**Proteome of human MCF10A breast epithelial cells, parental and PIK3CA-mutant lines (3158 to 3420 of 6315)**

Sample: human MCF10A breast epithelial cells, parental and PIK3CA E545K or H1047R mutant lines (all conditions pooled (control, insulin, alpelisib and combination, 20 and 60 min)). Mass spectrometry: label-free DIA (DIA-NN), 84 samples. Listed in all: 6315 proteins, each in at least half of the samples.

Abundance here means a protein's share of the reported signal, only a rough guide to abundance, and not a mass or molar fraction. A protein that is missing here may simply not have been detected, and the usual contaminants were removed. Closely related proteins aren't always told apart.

Rank	Gene	Accession	Name	Abundance (ppm)
3158	RBM12B	Q8IXT5	RNA-binding protein 12B	30
3159	TXLNA	P40222	Alpha-taxilin	30
3160	FARP1	Q9Y4F1	FERM, ARHGEF and pleckstrin domain-containing protein 1	30
3161	MCUR1	Q96AQ8	Mitochondrial calcium uniporter regulator 1	30
3162	SH3BGRL	O75368	Adapter SH3BGRL	30
3163	OGFR	Q9NZT2	Opioid growth factor receptor	30
3164	ADPGK	Q9BRR6	ADP-dependent glucokinase	30
3165	POGLUT1	Q8NBL1	Protein O-glucosyltransferase 1	30
3166	MRGBP	Q9NV56	MRG/MORF4L-binding protein	30
3167	PDSS2	Q86YH6	All trans-polyprenyl-diphosphate synthase PDSS2	30
3168	OSGEPL1	Q9H4B0	tRNA N6-adenosine threonylcarbamoyltransferase, mitochondrial	30
3169	SIPA1L1	O43166	Signal-induced proliferation-associated 1-like protein 1	30
3170	TOM1L2	Q6ZVM7	TOM1-like protein 2	30
3171	MT-ND1	P03886	NADH-ubiquinone oxidoreductase chain 1	30
3172	GNB4	Q9HAV0	Guanine nucleotide-binding protein subunit beta-4	30
3173	COPS7B	Q9H9Q2	COP9 signalosome complex subunit 7b	30
3174	TRABD	Q9H4I3	TraB domain-containing protein	30
3175	DCAKD	Q8WVC6	Dephospho-CoA kinase domain-containing protein	30
3176	NME6	O75414	Nucleoside diphosphate kinase 6	30
3177	SP3	Q02447	Transcription factor Sp3	30
3178	GALNT1	Q10472	Polypeptide N-acetylgalactosaminyltransferase 1	30
3179	CCDC59	Q9P031	Thyroid transcription factor 1-associated protein 26	30
3180	ECPAS	Q5VYK3	Proteasome adapter and scaffold protein ECM29	30
3181	GSS	P48637	Glutathione synthetase	30
3182	TMEM63B	Q5T3F8	Mechanosensitive cation channel TMEM63B	30
3183	HMGN5	P82970	High mobility group nucleosome-binding domain-containing protein 5	30
3184	EXOC4	Q96A65	Exocyst complex component 4	30
3185	POM121C	A8CG34	Nuclear envelope pore membrane protein POM 121C	30
3186	STXBP5	Q5T5C0	Syntaxin-binding protein 5	30
3187	PTP4A1	Q93096	Protein tyrosine phosphatase type IVA 1	30
3188	CUL5	Q93034	Cullin-5	30
3189	PNKP	Q96T60	Bifunctional polynucleotide phosphatase/kinase	30
3190	SEC11C	Q9BY50	Signal peptidase complex catalytic subunit SEC11C	30
3191	HSPBP1	Q9NZL4	Hsp70-binding protein 1	30
3192	DNMT1	P26358	DNA (cytosine-5)-methyltransferase 1	30
3193	RFC3	P40938	Replication factor C subunit 3	30
3194	PCF11	O94913	Pre-mRNA cleavage complex 2 protein Pcf11	30
3195	MTG1	Q9BT17	Mitochondrial ribosome-associated GTPase 1	30
3196	CAMLG	P49069	Guided entry of tail-anchored proteins factor CAMLG	30
3197	VPS39	Q96JC1	Vam6/Vps39-like protein	30
3198	AKR7A2	O43488	Aflatoxin B1 aldehyde reductase member 2	30
3199	TNFRSF10B	O14763	Tumor necrosis factor receptor superfamily member 10B	30
3200	LRCH4	O75427	Leucine-rich repeat and calponin homology domain-containing protein 4	30
3201	TPD52	P55327	Tumor protein D52	30
3202	DDX41	Q9UJV9	Probable ATP-dependent RNA helicase DDX41	30
3203	MLLT1	Q03111	Protein ENL	30
3204	TMEM230	Q96A57	Transmembrane protein 230	30
3205	POLR2H	P52434	DNA-directed RNA polymerases I, II, and III subunit RPABC3	30
3206	NAPG	Q99747	Gamma-soluble NSF attachment protein	30
3207	TMEM40	Q8WWA1	Transmembrane protein 40	30
3208	CDC27	P30260	Cell division cycle protein 27 homolog	30
3209	CDS1	Q92903	Phosphatidate cytidylyltransferase 1	30
3210	LRATD2	Q96KN1	Protein LRATD2	30
3211	LRRC8D	Q7L1W4	Volume-regulated anion channel subunit LRRC8D	30
3212	MECP2	P51608	Methyl-CpG-binding protein 2	30
3213	DDX51	Q8N8A6	ATP-dependent RNA helicase DDX51	30
3214	NFIA	Q12857	Nuclear factor 1 A-type	30
3215	MRPL51	Q4U2R6	Large ribosomal subunit protein mL51	29
3216	ERI3	O43414	ERI1 exoribonuclease 3	29
3217	GNG4	P50150	Guanine nucleotide-binding protein G(I)/G(S)/G(O) subunit gamma-4	29
3218	TMEM63C	Q9P1W3	Osmosensitive cation channel TMEM63C	29
3219	ALDH1A3	P47895	Retinaldehyde dehydrogenase 3	29
3220	OGFOD3	Q6PK18	2-oxoglutarate and iron-dependent oxygenase domain-containing protein 3	29
3221	HEATR3	Q7Z4Q2	HEAT repeat-containing protein 3	29
3222	IKBIP	Q70UQ0	Inhibitor of nuclear factor kappa-B kinase-interacting protein	29
3223	ELF1	P32519	ETS-related transcription factor Elf-1	29
3224	HAT1	O14929	Histone acetyltransferase type B catalytic subunit	29
3225	AP3M1	Q9Y2T2	AP-3 complex subunit mu-1	29
3226	CDC23	Q9UJX2	Cell division cycle protein 23 homolog	29
3227	ALG13	Q9NP73	UDP-N-acetylglucosamine transferase subunit ALG13	29
3228	IPO9	Q96P70	Importin-9	29
3229	OS9	Q13438	Protein OS-9	29
3230	MAP7D1	Q3KQU3	MAP7 domain-containing protein 1	29
3231	DUOX1	Q9NRD9	Dual oxidase 1	29
3232	UBA3	Q8TBC4	NEDD8-activating enzyme E1 catalytic subunit	29
3233	EPN2	O95208	Epsin-2	29
3234	SMARCD1	Q96GM5	SWI/SNF-related matrix-associated actin-dependent regulator of chromatin subfamily D member 1	29
3235	TERF2IP	Q9NYB0	Telomeric repeat-binding factor 2-interacting protein 1	29
3236	MCL1	Q07820	Induced myeloid leukemia cell differentiation protein Mcl-1	29
3237	EPS15L1	Q9UBC2	Epidermal growth factor receptor substrate 15-like 1	29
3238	BOLA3	Q53S33	BolA-like protein 3	29
3239	AKT1	P31749	RAC-alpha serine/threonine-protein kinase	29
3240	ENDOG	Q14249	Endonuclease G, mitochondrial	29
3241	TXLNG	Q9NUQ3	Gamma-taxilin	29
3242	C2CD5	Q86YS7	C2 domain-containing protein 5	29
3243	GOLGA3	Q08378	Golgin subfamily A member 3	29
3244	STAG1	Q8WVM7	Cohesin subunit SA-1	29
3245	PREP	P48147	Prolyl endopeptidase	29
3246	YTHDC1	Q96MU7	YTH domain-containing protein 1	29
3247	MXRA7	P84157	Matrix-remodeling-associated protein 7	29
3248	TSR1	Q2NL82	Pre-rRNA-processing protein TSR1 homolog	29
3249	ME1	P48163	NADP-dependent malic enzyme	29
3250	UNG	P13051	Uracil-DNA glycosylase	29
3251	POGZ	Q7Z3K3	Pogo transposable element with ZNF domain	29
3252	CD2BP2	O95400	CD2 antigen cytoplasmic tail-binding protein 2	29
3253	ZNF654	Q8IZM8	Zinc finger protein 654	29
3254	ALG11	Q2TAA5	GDP-Man:Man(3)GlcNAc(2)-PP-Dol alpha-1,2-mannosyltransferase	29
3255	DNAJC9	Q8WXX5	DnaJ homolog subfamily C member 9	29
3256	GLT8D1	Q68CQ7	Glycosyltransferase 8 domain-containing protein 1	29
3257	DMAC2L	Q99766	ATP synthase subunit s, mitochondrial	29
3258	BAG3	O95817	BAG family molecular chaperone regulator 3	29
3259	SUGP2	Q8IX01	SURP and G-patch domain-containing protein 2	29
3260	NEMF	O60524	Ribosome quality control complex subunit NEMF	29
3261	WTAP	Q15007	Pre-mRNA-splicing regulator WTAP	29
3262	DNPEP	Q9ULA0	Aspartyl aminopeptidase	29
3263	EOGT	Q5NDL2	EGF domain-specific O-linked N-acetylglucosamine transferase	29
3264	SLC39A11	Q8N1S5	Zinc transporter ZIP11	29
3265	ROCK1	Q13464	Rho-associated protein kinase 1	29
3266	ALDH3A1	P30838	Aldehyde dehydrogenase, dimeric NADP-preferring	28
3267	MPHOSPH6	Q99547	M-phase phosphoprotein 6	28
3268	PLXNA1	Q9UIW2	Plexin-A1	28
3269	VMP1	Q96GC9	Vacuole membrane protein 1	28
3270	LIPA	P38571	Lysosomal acid lipase/cholesteryl ester hydrolase	28
3271	PEX3	P56589	Peroxisomal biogenesis factor 3	28
3272	DHX36	Q9H2U1	ATP-dependent DNA/RNA helicase DHX36	28
3273	CCDC120	Q96HB5	Coiled-coil domain-containing protein 120	28
3274	SH3GLB2	Q9NR46	Endophilin-B2	28
3275	CHD2	O14647	Chromodomain-helicase-DNA-binding protein 2	28
3276	SNCA	P37840	Alpha-synuclein	28
3277	HGS	O14964	Hepatocyte growth factor-regulated tyrosine kinase substrate	28
3278	GNPNAT1	Q96EK6	Glucosamine 6-phosphate N-acetyltransferase	28
3279	CEP170	Q5SW79	Centrosomal protein of 170 kDa	28
3280	YKT6	O15498	Synaptobrevin homolog YKT6	28
3281	PLS1	Q14651	Plastin-1	28
3282	THUMPD1	Q9NXG2	THUMP domain-containing protein 1	28
3283	ANAPC7	Q9UJX3	Anaphase-promoting complex subunit 7	28
3284	PTRHD1	Q6GMV3	Putative peptidyl-tRNA hydrolase PTRHD1	28
3285	PPP5C	P53041	Serine/threonine-protein phosphatase 5	28
3286	METAP2	P50579	Methionine aminopeptidase 2	28
3287	PTK2	Q05397	Focal adhesion kinase 1	28
3288	STX17	P56962	Syntaxin-17	28
3289	PRAF2	O60831	PRA1 family protein 2	28
3290	TRMT61A	Q96FX7	tRNA (adenine(58)-N(1))-methyltransferase catalytic subunit TRMT61A	28
3291	OSBPL3	Q9H4L5	Oxysterol-binding protein-related protein 3	28
3292	L1CAM	P32004	Neural cell adhesion molecule L1	28
3293	LPCAT1	Q8NF37	Lysophosphatidylcholine acyltransferase 1	28
3294	SIAE	Q9HAT2	Sialate O-acetylesterase	28
3295	PSMB8	P28062	Proteasome subunit beta type-8	28
3296	MOB1A	Q9H8S9	MOB kinase activator 1A	28
3297	CDKN2AIPNL	Q96HQ2	CDKN2AIP N-terminal-like protein	28
3298	GNA15	P30679	Guanine nucleotide-binding protein subunit alpha-15	28
3299	S100A4	P26447	Protein S100-A4	28
3300	PNPO	Q9NVS9	Pyridoxine-5'-phosphate oxidase	28
3301	XAB2	Q9HCS7	Pre-mRNA-splicing factor SYF1	28
3302	MED6	O75586	Mediator of RNA polymerase II transcription subunit 6	28
3303	MALSU1	Q96EH3	Mitochondrial assembly of ribosomal large subunit protein 1	28
3304	SLC1A4	P43007	Neutral amino acid transporter A	28
3305	DNAJB12	Q9NXW2	DnaJ homolog subfamily B member 12	28
3306	MROH6	A6NGR9	Maestro heat-like repeat-containing protein family member 6	28
3307	DNLZ	Q5SXM8	DNL-type zinc finger protein	28
3308	CMBL	Q96DG6	Carboxymethylenebutenolidase homolog	28
3309	SRFBP1	Q8NEF9	Serum response factor-binding protein 1	28
3310	KIF2A	O00139	Kinesin-like protein KIF2A	28
3311	RUFY2	Q8WXA3	RUN and FYVE domain-containing protein 2	28
3312	RPTOR	Q8N122	Regulatory-associated protein of mTOR	28
3313	COX6A1	P12074	Cytochrome c oxidase subunit 6A1, mitochondrial	28
3314	ADGRL2	O95490	Adhesion G protein-coupled receptor L2	28
3315	H2BC20P/H2BC19P	Q6DN03	Putative histone H2B type 2-C	28
3316	BICD2	Q8TD16	Protein bicaudal D homolog 2	28
3317	UFSP2	Q9NUQ7	Ufm1-specific protease 2	28
3318	XXYLT1	Q8NBI6	Xyloside xylosyltransferase 1	28
3319	MDC1	Q14676	Mediator of DNA damage checkpoint protein 1	28
3320	SLMAP	Q14BN4	Sarcolemmal membrane-associated protein	28
3321	TMEM106B	Q9NUM4	Transmembrane protein 106B	28
3322	SMAP	O00193	Small acidic protein	28
3323	OSBP	P22059	Oxysterol-binding protein 1	28
3324	PAIP1	Q9H074	Polyadenylate-binding protein-interacting protein 1	28
3325	EPHA2	P29317	Ephrin type-A receptor 2	27
3326	SREK1	Q8WXA9	Splicing regulatory glutamine/lysine-rich protein 1	27
3327	MME	P08473	Neprilysin	27
3328	LPCAT4	Q643R3	Lysophospholipid acyltransferase LPCAT4	27
3329	NOSIP	Q9Y314	Nitric oxide synthase-interacting protein	27
3330	CLTA	P09496	Clathrin light chain A	27
3331	MAPK14	Q16539	Mitogen-activated protein kinase 14	27
3332	DNM3	Q9UQ16	Dynamin-3	27
3333	CNOT9	Q92600	CCR4-NOT transcription complex subunit 9	27
3334	GRHL1	Q9NZI5	Grainyhead-like protein 1 homolog	27
3335	NMNAT1	Q9HAN9	Nicotinamide/nicotinic acid mononucleotide adenylyltransferase 1	27
3336	ABT1	Q9ULW3	Activator of basal transcription 1	27
3337	TMBIM6	P55061	Bax inhibitor 1	27
3338	IL1RN	P18510	Interleukin-1 receptor antagonist protein	27
3339	GSK3B	P49841	Glycogen synthase kinase-3 beta	27
3340	CD58	P19256	Lymphocyte function-associated antigen 3	27
3341	THBS1	P07996	Thrombospondin-1	27
3342	HBS1L	Q9Y450	HBS1-like protein	27
3343	ERBB2	P04626	Receptor tyrosine-protein kinase erbB-2	27
3344	KIF14	Q15058	Kinesin-like protein KIF14	27
3345	YIPF6	Q96EC8	Protein YIPF6	27
3346	RPA3	P35244	Replication protein A 14 kDa subunit	27
3347	MAX	P61244	Protein max	27
3348	NOL12	Q9UGY1	Nucleolar protein 12	27
3349	BET1	O15155	BET1 homolog	27
3350	PLCD3	Q8N3E9	1-phosphatidylinositol 4,5-bisphosphate phosphodiesterase delta-3	27
3351	PHF14	O94880	PHD finger protein 14	27
3352	FNDC3A	Q9Y2H6	Fibronectin type-III domain-containing protein 3A	27
3353	EHBP1L1	Q8N3D4	EH domain-binding protein 1-like protein 1	27
3354	PKP4	Q99569	Plakophilin-4	27
3355	TRUB1	Q8WWH5	Pseudouridylate synthase TRUB1	27
3356	NECAP2	Q9NVZ3	Adaptin ear-binding coat-associated protein 2	27
3357	ERGIC2	Q96RQ1	Endoplasmic reticulum-Golgi intermediate compartment protein 2	27
3358	CD14	P08571	Monocyte differentiation antigen CD14	27
3359	INTS11	Q5TA45	Integrator complex subunit 11	27
3360	SCAF8	Q9UPN6	SR-related and CTD-associated factor 8	27
3361	PAK2	Q13177	Serine/threonine-protein kinase PAK 2	27
3362	POLE3	Q9NRF9	DNA polymerase epsilon subunit 3	27
3363	ARAF	P10398	Serine/threonine-protein kinase A-Raf	27
3364	POLG	P54098	DNA polymerase subunit gamma-1	27
3365	LRRC1	Q9BTT6	Leucine-rich repeat-containing protein 1	27
3366	REEP4	Q9H6H4	Receptor expression-enhancing protein 4	27
3367	PLPP2	O43688	Phospholipid phosphatase 2	27
3368	CWC25	Q9NXE8	Pre-mRNA-splicing factor CWC25 homolog	27
3369	GJB3	O75712	Gap junction beta-3 protein	27
3370	ABHD12	Q8N2K0	Lysophosphatidylserine lipase ABHD12	27
3371	DHX29	Q7Z478	ATP-dependent RNA helicase DHX29	27
3372	TMEM201	Q5SNT2	Transmembrane protein 201	27
3373	EFR3A	Q14156	Protein EFR3 homolog A	27
3374	HSBP1	O75506	Heat shock factor-binding protein 1	27
3375	ARMC1	Q9NVT9	Armadillo repeat-containing protein 1	27
3376	DENND2D	Q9H6A0	DENN domain-containing protein 2D	26
3377	ZNF687	Q8N1G0	Zinc finger protein 687	26
3378	GPR89A/GPR89B	B7ZAQ6	Golgi pH regulator A	26
3379	COX16	Q9P0S2	Cytochrome c oxidase assembly protein COX16 homolog, mitochondrial	26
3380	RAP1GDS1	P52306	Rap1 GTPase-GDP dissociation stimulator 1	26
3381	PMVK	Q15126	Phosphomevalonate kinase	26
3382	SFXN4	Q6P4A7	Sideroflexin-4	26
3383	MPHOSPH8	Q99549	M-phase phosphoprotein 8	26
3384	MEF2D	Q14814	Myocyte-specific enhancer factor 2D	26
3385	PTPN23	Q9H3S7	Tyrosine-protein phosphatase non-receptor type 23	26
3386	COPS5	Q92905	COP9 signalosome complex subunit 5	26
3387	CLYBL	Q8N0X4	Citramalyl-CoA lyase, mitochondrial	26
3388	SORBS3	O60504	Vinexin	26
3389	PPDPF	Q9H3Y8	Pancreatic progenitor cell differentiation and proliferation factor	26
3390	TIMMDC1	Q9NPL8	Complex I assembly factor TIMMDC1, mitochondrial	26
3391	AASS	Q9UDR5	Alpha-aminoadipic semialdehyde synthase, mitochondrial	26
3392	ACACA	Q13085	Acetyl-CoA carboxylase 1	26
3393	KHDRBS3	O75525	KH domain-containing, RNA-binding, signal transduction-associated protein 3	26
3394	KLK5	Q9Y337	Kallikrein-5	26
3395	MICU1	Q9BPX6	Calcium uptake protein 1, mitochondrial	26
3396	SGSH	P51688	N-sulphoglucosamine sulphohydrolase	26
3397	RNF20	Q5VTR2	E3 ubiquitin-protein ligase BRE1A	26
3398	SLC52A2	Q9HAB3	Solute carrier family 52, riboflavin transporter, member 2	26
3399	CHD3	Q12873	Chromodomain-helicase-DNA-binding protein 3	26
3400	AGO2	Q9UKV8	Protein argonaute-2	26
3401	MSI2	Q96DH6	RNA-binding protein Musashi homolog 2	26
3402	TMEM79	Q9BSE2	Transmembrane protein 79	26
3403	GTF3C1	Q12789	General transcription factor 3C polypeptide 1	26
3404	BRD8	Q9H0E9	Bromodomain-containing protein 8	26
3405	CCDC93	Q567U6	Coiled-coil domain-containing protein 93	26
3406	TNRC6B	Q9UPQ9	Trinucleotide repeat-containing gene 6B protein	26
3407	RABL6	Q3YEC7	Rab-like protein 6	26
3408	SLC4A1AP	Q9BWU0	Kanadaptin	26
3409	SUMF1	Q8NBK3	Formylglycine-generating enzyme	26
3410	TIMM17B	O60830	Mitochondrial import inner membrane translocase subunit Tim17-B	26
3411	OXNAD1	Q96HP4	Oxidoreductase NAD-binding domain-containing protein 1	26
3412	SELENOS	Q9BQE4	Selenoprotein S	26
3413	MED4	Q9NPJ6	Mediator of RNA polymerase II transcription subunit 4	26
3414	PPFIBP1	Q86W92	Liprin-beta-1	26
3415	TSG101	Q99816	Tumor susceptibility gene 101 protein	26
3416	NUFIP2	Q7Z417	FMR1-interacting protein NUFIP2	26
3417	IRF2BPL	Q9H1B7	Probable E3 ubiquitin-protein ligase IRF2BPL	26
3418	WAC	Q9BTA9	WW domain-containing adapter protein with coiled-coil	26
3419	BOD1L1	Q8NFC6	Biorientation of chromosomes in cell division protein 1-like 1	26
3420	GTF2B	Q00403	Transcription initiation factor IIB	26